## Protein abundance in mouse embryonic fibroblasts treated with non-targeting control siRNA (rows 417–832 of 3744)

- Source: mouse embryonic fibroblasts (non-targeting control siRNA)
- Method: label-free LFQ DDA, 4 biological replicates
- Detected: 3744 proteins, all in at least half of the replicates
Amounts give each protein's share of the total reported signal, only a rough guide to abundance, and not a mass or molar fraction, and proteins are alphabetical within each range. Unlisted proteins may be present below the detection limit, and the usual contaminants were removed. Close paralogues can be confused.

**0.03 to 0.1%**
Gene name	Description
Add1	Alpha-adducin
Adrm1	Proteasomal ubiquitin receptor ADRM1
Aimp1	Aminoacyl tRNA synthase complex-interacting multifunctional protein 1
Akap8	A-kinase anchor protein 8
Akr1b1	Aldo-keto reductase family 1 member B1
Aldh18a1	Delta-1-pyrroline-5-carboxylate synthase
Aldh2	Aldehyde dehydrogenase, mitochondrial
Anxa6	Annexin A6
Arhgef11	Rho guanine nucleotide exchange factor 11
Arpc1b	Actin-related protein 2/3 complex subunit 1B
Atic	Bifunctional purine biosynthesis protein ATIC
Atox1	Copper transport protein ATOX1
Atp1a1	Sodium/potassium-transporting ATPase subunit alpha-1
Atp5f1c	ATP synthase F(1) complex subunit gamma, mitochondrial
Atp5pd	ATP synthase peripheral stalk subunit d, mitochondrial
Atp5pf	ATP synthase peripheral stalk subunit F6, mitochondrial
Atp5po	ATP synthase peripheral stalk subunit OSCP, mitochondrial
Bag1	BAG family molecular chaperone regulator 1
Bub3	Mitotic checkpoint protein BUB3
Capn2	Calpain-2 catalytic subunit
Cbx5	Chromobox protein homolog 5
Clic4	Chloride intracellular channel protein 4
Cnn3	Calponin-3
Ctnnd1	Catenin delta-1
Dazap1	DAZ-associated protein 1
Ddt	D-dopachrome decarboxylase
Dnaja1	DnaJ homolog subfamily A member 1
Dut	Deoxyuridine 5'-triphosphate nucleotidohydrolase
Eif2s3x/Eif2s3y	Eukaryotic translation initiation factor 2 subunit 3, X-linked
Eif3a	Eukaryotic translation initiation factor 3 subunit A
Eif3e	Eukaryotic translation initiation factor 3 subunit E
Eif3f	Eukaryotic translation initiation factor 3 subunit F
Eif3h	Eukaryotic translation initiation factor 3 subunit H
Eif4a3	Eukaryotic initiation factor 4A-III
Eif4b	Eukaryotic translation initiation factor 4B
Eif4g1	Eukaryotic translation initiation factor 4, gamma 1
Elavl1	ELAV-like protein 1
Eprs1	Bifunctional glutamate/proline--tRNA ligase
Eral1	GTPase Era, mitochondrial
Flnc	Filamin-C
Fxr1	RNA-binding protein FXR1
G3bp2	Ras GTPase-activating protein-binding protein 2
Glud1	Glutamate dehydrogenase 1, mitochondrial
Gsto1	Glutathione S-transferase omega-1
Hspb1	Heat shock protein beta-1
Hyou1	Hypoxia up-regulated protein 1
Idh2	Isocitrate dehydrogenase [NADP], mitochondrial
Idh3a	Isocitrate dehydrogenase [NAD] subunit alpha, mitochondrial
Idh3b	Isocitrate dehydrogenase
Ipo11	Importin-11
Ipo5	Importin-5
Itgb1	Integrin beta-1
Jpt1	Jupiter microtubule associated homolog 1
Jpt2	Jupiter microtubule associated homolog 2
Khdrbs1	KH domain-containing, RNA-binding, signal transduction-associated protein 1
Lamp2	Lysosome-associated membrane glycoprotein 2
Lasp1	LIM and SH3 domain protein 1
Lrp1b	Low-density lipoprotein receptor-related protein 1B
Map4	Microtubule-associated protein 4
Marcksl1	MARCKS-related protein
Mcm6	DNA replication licensing factor MCM6
Mcm7	DNA replication licensing factor MCM7
Mtap	S-methyl-5'-thioadenosine phosphorylase
Mtco2	Cytochrome c oxidase subunit 2
Nasp	Nuclear autoantigenic sperm protein
Npc2	NPC intracellular cholesterol transporter 2
Nudc	Nuclear migration protein nudC
Nup85	Nuclear pore complex protein Nup85
Oga	Protein O-GlcNAcase
Otub1	Ubiquitin thioesterase OTUB1
Paics	Bifunctional phosphoribosylaminoimidazole carboxylase/phosphoribosylaminoimidazole succinocarboxamide synthetase
Pdap1	28 kDa heat- and acid-stable phosphoprotein
Pdia4	Protein disulfide-isomerase A4
Pgrmc1	Membrane-associated progesterone receptor component 1
Plp2	Proteolipid protein 2
Pnn	Pinin
Ppib	Peptidyl-prolyl cis-trans isomerase B
Ppid	Peptidyl-prolyl cis-trans isomerase D
Ppp2cb/Ppp2ca	Serine/threonine-protein phosphatase 2A catalytic subunit beta isoform
Prdx5	Peroxiredoxin-5, mitochondrial
Prep	Prolyl endopeptidase
Prkcsh	Glucosidase 2 subunit beta
Prmt1	Protein arginine N-methyltransferase 1
Psma4	Proteasome subunit alpha type-4
Psma7	Proteasome subunit alpha type-7
Psmb1	Proteasome subunit beta type-1
Psmc1	26S proteasome regulatory subunit 4
Psmc2	26S proteasome regulatory subunit 7
Psmc6	26S proteasome regulatory subunit 10B
Psmd1	26S proteasome non-ATPase regulatory subunit 1
Psmd6	26S proteasome non-ATPase regulatory subunit 6
Psmg4	Proteasome assembly chaperone 4
Psph	Phosphoserine phosphatase
Ptms	Parathymosin
Puf60	Poly(U)-binding-splicing factor PUF60
Rab11b/Rab11a	Ras-related protein Rab-11B
Rab1b	Ras-related protein Rab-1B
Raly	RNA-binding protein Raly
Rpl37a	Large ribosomal subunit protein eL43
Rtn3	Reticulon-3
Sarnp	SAP domain-containing ribonucleoprotein
Serpinb6	Serpin B6
Sf1	Splicing factor 1
Skp1	S-phase kinase-associated protein 1
Slc3a2	Amino acid transporter heavy chain SLC3A2
Sparc	SPARC
Srm	Spermidine synthase
Srsf5	Serine/arginine-rich splicing factor 5
Ssb	Lupus La protein homolog
Sub1	Activated RNA polymerase II transcriptional coactivator p15
Syncrip	Heterogeneous nuclear ribonucleoprotein Q
Tars1	Threonine--tRNA ligase 1, cytoplasmic
Timm13	Mitochondrial import inner membrane translocase subunit Tim13
Tln1	Talin-1
Tnpo1	Transportin-1
Top2a	DNA topoisomerase 2-alpha
Trim28	Transcription intermediary factor 1-beta
Trip11	Thyroid hormone receptor interactor 11
Twf1	Twinfilin-1
Txndc17	Thioredoxin domain-containing protein 17
Ube2l3	Ubiquitin-conjugating enzyme E2 L3
Uchl1	Ubiquitin carboxyl-terminal hydrolase isozyme L1
Uchl3/Uchl4	Ubiquitin carboxyl-terminal hydrolase isozyme L3
Uqcrc1	Cytochrome b-c1 complex subunit 1, mitochondrial
Uqcrc2	Cytochrome b-c1 complex subunit 2, mitochondrial
Vapa	Vesicle-associated membrane protein-associated protein A
Zyx	Zyxin

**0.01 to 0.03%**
Gene	Protein
Abce1	ATP-binding cassette sub-family E member 1
Abcf2	ATP-binding cassette sub-family F member 2
Acaca	Acetyl-CoA carboxylase 1
Acadl	Long-chain specific acyl-CoA dehydrogenase, mitochondrial
Acot9/Acot10	Acyl-coenzyme A thioesterase 9, mitochondrial
Actr2	Actin-related protein 2
Actr3	Actin-related protein 3
Adh5	Alcohol dehydrogenase class-3
Adk	Adenosine kinase
Aimp2	Aminoacyl tRNA synthase complex-interacting multifunctional protein 2
Ak2	Adenylate kinase 2, mitochondrial
Akr1a1	Aldo-keto reductase family 1 member A1
Ap1b1	AP-1 complex subunit beta-1
Ap2a2	AP-2 complex subunit alpha-2
Ap2b1	AP-2 complex subunit beta
Ap2m1	AP-2 complex subunit mu
Apex1	DNA repair nuclease/redox regulator APEX1
Api5	Apoptosis inhibitor 5
Aprt	Adenine phosphoribosyltransferase
Arcn1	Coatomer subunit delta
Arl3	ADP-ribosylation factor-like protein 3
Arpc3	Actin-related protein 2/3 complex subunit 3
Arpc4	Actin-related protein 2/3 complex subunit 4
Arpc5	Actin-related protein 2/3 complex subunit 5
Asns	Asparagine synthetase [glutamine-hydrolyzing]
Atp2a2	Sarcoplasmic/endoplasmic reticulum calcium ATPase 2
Atp5if1	ATPase inhibitor, mitochondrial
Atp5me	ATP synthase F(0) complex subunit e, mitochondrial
Atp5mf	ATP synthase F(0) complex subunit f, mitochondrial
Atp5mg	ATP synthase F(0) complex subunit g, mitochondrial
Atp5pb	ATP synthase peripheral stalk subunit b, mitochondrial
Atxn10	Ataxin-10
Atxn2	Ataxin-2
Bcap31	B-cell receptor-associated protein 31
Bsg	Basigin
Bzw1	eIF5-mimic protein 2
Cacybp	Calcyclin-binding protein
Cad	Multifunctional protein CAD
Cand1	Cullin-associated NEDD8-dissociated protein 1
Capza1	F-actin-capping protein subunit alpha-1
Capzb	F-actin-capping protein subunit beta
Casp3	Caspase-3
Cavin1	Caveolae-associated protein 1
Cavin2	Caveolae-associated protein 2
Cbx1	Chromobox protein homolog 1
Cdo1	Cysteine dioxygenase type 1
Cfdp1	Craniofacial development protein 1
Chmp4b	Charged multivesicular body protein 4b
Chtf18	Chromosome transmission fidelity protein 18 homolog
Clta	Clathrin light chain A
Cnpy2	Protein canopy homolog 2
Copa	Coatomer subunit alpha
Copb1	Coatomer subunit beta
Copb2	Coatomer subunit beta'
Copg1	Coatomer subunit gamma-1
Cops5	COP9 signalosome complex subunit 5
Copz1	Coatomer subunit zeta-1
Coro1b	Coronin-1B
Coro1c	Coronin-1C
Cox4i1	Cytochrome c oxidase subunit 4 isoform 1, mitochondrial
Cox5a	Cytochrome c oxidase subunit 5A, mitochondrial
Cox7a2	Cytochrome c oxidase subunit 7A2, mitochondrial
Csrp1	Cysteine and glycine-rich protein 1
Ctps1	CTP synthase 1
Cttn	Src substrate cortactin
Cyb5b	Cytochrome b5 type B
Cyc1	Cytochrome c1, heme protein, mitochondrial
Dars1	Aspartate--tRNA ligase, cytoplasmic
Dbn1	Drebrin
Ddb1	DNA damage-binding protein 1
Ddost	Dolichyl-diphosphooligosaccharide--protein glycosyltransferase 48 kDa subunit
Ddx17	Probable ATP-dependent RNA helicase DDX17
Ddx31	ATP-dependent DNA helicase DDX31
Ddx6	Probable ATP-dependent RNA helicase DDX6
Dek	Protein DEK
Dhfr	Dihydrofolate reductase
Dhx15	ATP-dependent RNA helicase DHX15
Dld	Dihydrolipoyl dehydrogenase, mitochondrial
Dnaja2	DnaJ homolog subfamily A member 2
Dnajb11	DnaJ homolog subfamily B member 11
Dnmt1	DNA (cytosine-5)-methyltransferase 1
Dpp3	Dipeptidyl peptidase 3
Dpysl3	Dihydropyrimidinase-related protein 3
Dync1h1	Cytoplasmic dynein 1 heavy chain 1
Dynll1	Dynein light chain 1, cytoplasmic
Dynlrb1	Dynein light chain roadblock-type 1
Dzip3	E3 ubiquitin-protein ligase DZIP3
Eci1	Enoyl-CoA delta isomerase 1, mitochondrial
Eftud2	116 kDa U5 small nuclear ribonucleoprotein component
Eif1ax	Eukaryotic translation initiation factor 1A, X-chromosomal
Eif2a	Eukaryotic translation initiation factor 2A
Eif2s2	Eukaryotic translation initiation factor 2 subunit 2
Eif3d	Eukaryotic translation initiation factor 3 subunit D
Eif3g	Eukaryotic translation initiation factor 3 subunit G
Eif3j1/Eif3j2	Eukaryotic translation initiation factor 3 subunit J-A
Eif3k	Eukaryotic translation initiation factor 3 subunit K
Eif3l	Eukaryotic translation initiation factor 3 subunit L
Eif3m	Eukaryotic translation initiation factor 3 subunit M
Eloc	Elongin-C
Epb41l2	Band 4.1-like protein 2
Etf1	Eukaryotic peptide chain release factor subunit 1
Etfa	Electron transfer flavoprotein subunit alpha, mitochondrial
Etfb	Electron transfer flavoprotein subunit beta
Ewsr1	RNA-binding protein EWS
Ezr	Ezrin
Fen1	Flap endonuclease 1
Fkbp10	Peptidyl-prolyl cis-trans isomerase FKBP10
Fkbp2	Peptidyl-prolyl cis-trans isomerase FKBP2
Fkbp4	Peptidyl-prolyl cis-trans isomerase FKBP4
G6pdx	Glucose-6-phosphate 1-dehydrogenase X
Gars1	Glycine--tRNA ligase
Gart	Trifunctional purine biosynthetic protein adenosine-3
Gmps	GMP synthase [glutamine-hydrolyzing]
Gnai2	Guanine nucleotide-binding protein G(i) subunit alpha-2
Gnb1	Guanine nucleotide-binding protein G(I)/G(S)/G(T) subunit beta-1
Gng5	Guanine nucleotide-binding protein G(I)/G(S)/G(O) subunit gamma-5
Got1	Aspartate aminotransferase, cytoplasmic
Gspt1	Eukaryotic peptide chain release factor GTP-binding subunit ERF3A
Gstm1	Glutathione S-transferase Mu 1
H1-0	Histone H1.0
H1-1	Histone H1.1
Hat1	Histone acetyltransferase type B catalytic subunit
Hdlbp	Vigilin
Hmga1	High mobility group protein HMG-I/HMG-Y
Hmgcs1	Hydroxymethylglutaryl-CoA synthase, cytoplasmic
Hnrnph2	Heterogeneous nuclear ribonucleoprotein H2
Hnrnpul2	Heterogeneous nuclear ribonucleoprotein U-like protein 2
Hsd17b10	3-hydroxyacyl-CoA dehydrogenase type-2
Htatsf1	17S U2 SnRNP complex component HTATSF1
Iars1	Isoleucine--tRNA ligase, cytoplasmic
Ilf2	Interleukin enhancer-binding factor 2
Impa1	Inositol monophosphatase 1
Ipo7	Importin-7
Iqgap3	IQ motif containing GTPase activating protein 3
Kpna3	Importin subunit alpha-4
Kpna4	Importin subunit alpha-3
Lars1	Leucine--tRNA ligase, cytoplasmic
Lbr	Delta(14)-sterol reductase LBR
Lima1	LIM domain and actin-binding protein 1
Lman1	Protein ERGIC-53
Lonp1	Lon protease homolog, mitochondrial
Lrpprc	Leucine-rich PPR motif-containing protein, mitochondrial
Lsm3	U6 snRNA-associated Sm-like protein LSm3
Lxn	Latexin
Lyar	Cell growth-regulating nucleolar protein
Macroh2a1	Core histone macro-H2A.1
Magoh/Magohb	Protein mago nashi homolog
Manf	Mesencephalic astrocyte-derived neurotrophic factor
Map2k1	Dual specificity mitogen-activated protein kinase kinase 1
Mat2a	S-adenosylmethionine synthase isoform type-2
Matr3	Matrin-3
Mcm2	DNA replication licensing factor MCM2
Mcm3	DNA replication licensing factor MCM3
Mcm4	DNA replication licensing factor MCM4
Mcm5	DNA replication licensing factor MCM5
Me1	NADP-dependent malic enzyme
Mthfd1l	Monofunctional C1-tetrahydrofolate synthase, mitochondrial
Myg1	MYG1 exonuclease
Myo1c	Unconventional myosin-Ic
Myof	Myoferlin
Naa15	N-alpha-acetyltransferase 15, NatA auxiliary subunit
Naa50	N-alpha-acetyltransferase 50
Ncapd2	Condensin complex subunit 1
Nedd8	Ubiquitin-like protein NEDD8
Nherf1	Na(+)/H(+) exchange regulatory cofactor NHE-RF1
Nhp2	H/ACA ribonucleoprotein complex subunit 2
Nolc1	Nucleolar and coiled-body phosphoprotein 1
Nop56	Nucleolar protein 56
Nop58	Nucleolar protein 58
Nsdhl	Sterol-4-alpha-carboxylate 3-dehydrogenase, decarboxylating
Nsfl1c	NSFL1 cofactor p47
Nutf2	Nuclear transport factor 2
Oat	Ornithine aminotransferase, mitochondrial
Ola1	Obg-like ATPase 1
Oxct1	Succinyl-CoA:3-ketoacid coenzyme A transferase 1, mitochondrial
P10404	MLV-related proviral Env polyprotein
P4ha1	Prolyl 4-hydroxylase subunit alpha-1
Pafah1b1	Platelet-activating factor acetylhydrolase IB subunit beta
Pafah1b2	Platelet-activating factor acetylhydrolase IB subunit alpha2
Park7	Parkinson disease protein 7 homolog
Pbrm1	Protein polybromo-1
Pcolce	Procollagen C-endopeptidase enhancer 1
Pdcd6ip	Programmed cell death 6-interacting protein
Pdha1	Pyruvate dehydrogenase E1 component subunit alpha, somatic form, mitochondrial
Pdhb	Pyruvate dehydrogenase E1 component subunit beta, mitochondrial
Pdlim1	PDZ and LIM domain protein 1
Pea15	Astrocytic phosphoprotein PEA-15
Pfdn2	Prefoldin subunit 2
Pfkl	ATP-dependent 6-phosphofructokinase, liver type
Pnp	Purine nucleoside phosphorylase
Por	NADPH--cytochrome P450 reductase
Ppil1	Peptidyl-prolyl cis-trans isomerase-like 1
Prkar1a	cAMP-dependent protein kinase type I-alpha regulatory subunit
Prps1	Ribose-phosphate pyrophosphokinase 1
Prps1l1	ribose-phosphate diphosphokinase
Psma2	Proteasome subunit alpha type-2
Psmb3	Proteasome subunit beta type-3
Psmb5	Proteasome subunit beta type-5
Psmc3	26S proteasome regulatory subunit 6A
Psmc5	26S proteasome regulatory subunit 8
Psmd13	26S proteasome non-ATPase regulatory subunit 13
Psmd14	26S proteasome non-ATPase regulatory subunit 14
Psmd3	26S proteasome non-ATPase regulatory subunit 3
Psmd4	26S proteasome non-ATPase regulatory subunit 4
Psme1	Proteasome activator complex subunit 1
Pycr3	Pyrroline-5-carboxylate reductase 3
Rab14	Ras-related protein Rab-14
Rab2a/Rab2b	Ras-related protein Rab-2A
Rab5c	Ras-related protein Rab-5C
Ranbp10	Ran-binding protein 10
Ranbp3	Ran-binding protein 3
Rap1b	Ras-related protein Rap-1b
Rars1	Arginine--tRNA ligase, cytoplasmic
Rbm14	RNA-binding protein 14
Rbm39	RNA-binding protein 39
Rbm8a	RNA-binding protein 8A
Rcc2	Protein RCC2
Rdx	Radixin
Rpa2	Replication protein A 32 kDa subunit
Rpl35a	Large ribosomal subunit protein eL33
Rrbp1	Ribosome-binding protein 1
Rrm1	Ribonucleoside-diphosphate reductase large subunit
Rsl1d1	Ribosomal L1 domain-containing protein 1
Rtcb	RNA-splicing ligase RtcB homolog
RTRAF	RNA transcription, translation and transport factor protein
Ruvbl1	RuvB-like 1
Ruvbl2	RuvB-like 2
Sae1	SUMO-activating enzyme subunit 1
Samhd1	Deoxynucleoside triphosphate triphosphohydrolase SAMHD1
Sar1a	Small COPII coat GTPase SAR1A
Scrib	Protein scribble homolog
Sdha	Succinate dehydrogenase [ubiquinone] flavoprotein subunit, mitochondrial
Sec13	Protein SEC13 homolog
Sec31a	Protein transport protein Sec31A
Septin7	Septin-7
Septin9	Septin-9
Sf3a1	Splicing factor 3A subunit 1
Sf3b1	Splicing factor 3B subunit 1
Sf3b2	Splicing factor 3B subunit 2
Sf3b3	Splicing factor 3B subunit 3
Sgta	Small glutamine-rich tetratricopeptide repeat-containing protein alpha
Sh3bgrl	Adapter Sh3bgrl
Sh3gl1	Endophilin-A2
Shmt1	Serine hydroxymethyltransferase, cytosolic
Slc7a5	Large neutral amino acids transporter small subunit 1
Snrpa1	U2 small nuclear ribonucleoprotein A'
Snrpe	Small nuclear ribonucleoprotein E
Snrpg	Small nuclear ribonucleoprotein G
Snrpn/Snrpb	Small nuclear ribonucleoprotein-associated protein N
Snx3	Sorting nexin-3
Sod2	Superoxide dismutase [Mn], mitochondrial
Sptan1	Spectrin alpha chain, non-erythrocytic 1
Sptbn1	Spectrin beta chain, non-erythrocytic 1
Sri	Sorcin
Srrm2	Serine/arginine repetitive matrix protein 2
Srsf10	Serine/arginine-rich splicing factor 10
Srsf2	Serine/arginine-rich splicing factor 2
Ssr1	Translocon-associated protein subunit alpha
Ssr4	Translocon-associated protein subunit delta
Ssrp1	FACT complex subunit SSRP1
Strap	Serine-threonine kinase receptor-associated protein
Sucla2	Succinate--CoA ligase [ADP-forming] subunit beta, mitochondrial
Sumo1	Small ubiquitin-related modifier 1
Sun2	SUN domain-containing protein 2
Supt16h	FACT complex subunit SPT16
Tbca	Tubulin-specific chaperone A
Tcea1	Transcription elongation factor A protein 1
Tfrc	Transferrin receptor protein 1
Thrap3	Thyroid hormone receptor-associated protein 3
Timm50	Mitochondrial import inner membrane translocase subunit TIM50
Top1	DNA topoisomerase 1
Tpm2	Tropomyosin beta chain
Tpr	Nucleoprotein TPR
Trmt112	Multifunctional methyltransferase subunit TRM112-like protein
Tufm	Elongation factor Tu, mitochondrial
Ubap2l	Ubiquitin-associated protein 2-like
Ube2c	Ubiquitin-conjugating enzyme E2 C
Ubqln1	Ubiquilin-1
Ubqln2	Ubiquilin-2
Ugdh	UDP-glucose 6-dehydrogenase
Uqcrfs1	Cytochrome b-c1 complex subunit Rieske, mitochondrial
Usp14	Ubiquitin carboxyl-terminal hydrolase 14
Vamp3	Vesicle-associated membrane protein 3
Vdac3	Non-selective voltage-gated ion channel VDAC3
Vps35	Vacuolar protein sorting-associated protein 35
Wdr5	WD repeat-containing protein 5
Wdr77	Methylosome protein WDR77
Xpnpep1	Xaa-Pro aminopeptidase 1
Xpo1	Exportin-1